## Mus musculus Sema3f, Semaphorin-3F

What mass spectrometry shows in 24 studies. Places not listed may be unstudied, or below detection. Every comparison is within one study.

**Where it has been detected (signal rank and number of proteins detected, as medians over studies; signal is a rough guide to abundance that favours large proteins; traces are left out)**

• cortical GFP-negative cells; rank 1400 of 3200 (1 study)
• cerebrospinal fluid; rank 1200 of 1900 (3 studies, 830 to 1200)
• podocytes; rank 2500 of 7400 (1 study)
• blood plasma; rank 1600 of 2400 (1 study)
• lung fibroblasts; rank 3000 of 7100 (1 study)
• thoracic aorta; rank 3400 of 7900 (1 study)
• lung; rank 3800 of 7400 (4 studies, 2700 to 6000)

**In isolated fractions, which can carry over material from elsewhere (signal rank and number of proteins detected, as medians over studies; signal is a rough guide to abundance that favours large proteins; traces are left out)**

• 9091 pancreatic cancer cells, culture medium; rank 390 of 2700 (1 study)
• reprogrammed hepatocytes, culture medium; rank 340 of 1700 (1 study)
• 8661 pancreatic cancer cells, culture medium; rank 420 of 2600 (1 study)
• brain endothelial cells, culture medium; rank 480 of 2000 (1 study)
• dermal microvascular endothelial cells, extracellular vesicles; rank 740 of 3300 (1 study)

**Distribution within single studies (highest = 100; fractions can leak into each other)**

• fractions of 4T1 cells: small extracellular vesicles 100, motile vesicles 46, 2800 g pellet 38, large extracellular vesicles 19, down to blebbisomes 14

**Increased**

• blood plasma of ApoE knockout mice; Stab1 knockout vs Stab1 wild type, both on ApoE knockout background: quantified only in ApoE-Stab1-KO (n=5)
• blood plasma of UM-HET3 mice; rapamycin vs control: 1.5× (n=26)
• blood plasma of haptoglobin-knockout mice; 5 days after Trypanosoma brucei brucei infection vs before infection, in haptoglobin-knockout mice: 2.8× (n=4)
• cytoplasmic fraction of bone marrow cells from INR leukemic mice co-cultured with bone marrow endothelial cells; Compound 27 Elovl1 inhibitor (5 days) vs vehicle: 2.4× (n=3)
• membrane fraction of bone marrow cells from INR leukemic mice co-cultured with bone marrow endothelial cells; Compound 27 Elovl1 inhibitor (7 days) vs vehicle: 1.6× (n=3)
• cerebrospinal fluid of 3-month-old C57BL/6J mice; pexidartinib (PLX3397) microglia depletion vs untreated control: 2× (n=9)
• paw skin (dermis and epidermis) of C57BL/6J mice; 14-week-old vs 4-week-old females: 2.4× (n=4)

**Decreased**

• secreted proteins in concentrated culture supernatant of mouse 9091 pancreatic cancer cells; trametinib plus nintedanib (3 days) vs untreated: 18× (n=3)
• secreted proteins in concentrated culture supernatant of mouse 9091 pancreatic cancer cells; trametinib plus nintedanib (7 days) vs untreated: 79× (n=3)
• serum of mice; H. pylori gavage (4 weeks) vs water gavage: 16× (n=6)
• cultured dorsal root ganglion explants of adult wild-type mice; oxaliplatin (50 uM, 48 h) vs vehicle: quantified only in Vehicle (n=4)

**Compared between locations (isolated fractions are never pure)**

• extracellular vesicles from mouse 4T1 breast cancer cells; MoVes vs small EVs: 1.9× lower (n=3)